## GSTP1 – Glutathione S-transferase in Macaca fascicularis

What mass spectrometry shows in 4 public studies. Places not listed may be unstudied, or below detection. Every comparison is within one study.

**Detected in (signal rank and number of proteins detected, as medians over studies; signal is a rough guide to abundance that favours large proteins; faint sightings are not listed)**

spinal cord | rank 110 of 5200 (1 study)
cerebral cortex | rank 230 of 5300 (1 study)
sperm | rank 370 of 1500 (1 study)
liver | rank 670 of 4300 (1 study)

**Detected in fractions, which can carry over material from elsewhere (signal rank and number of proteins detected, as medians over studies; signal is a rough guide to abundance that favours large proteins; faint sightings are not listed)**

cerebral cortex, synaptosomes | rank 220 of 7900 (1 study)